Title: Sus scrofa LETM1 and EF-hand domain-containing protein 1, mitochondrial isoform X2 (XP_020956013.1)

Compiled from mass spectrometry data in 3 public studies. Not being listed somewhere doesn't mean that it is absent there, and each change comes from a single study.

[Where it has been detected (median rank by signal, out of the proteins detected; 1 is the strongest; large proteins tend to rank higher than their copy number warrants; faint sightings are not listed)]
- muscle satellite cells | no. 710 of 2700 (1 study)
- skeletal muscle (thigh) | no. 760 of 1700 (1 study)
- skeletal muscle (upper arm) | no. 740 of 1600 (1 study)
- heart | no. 760 of 1300 (2 studies, 560 to 960)
- skeletal muscle | no. 1000 of 1800 (2 studies, 760 to 1300)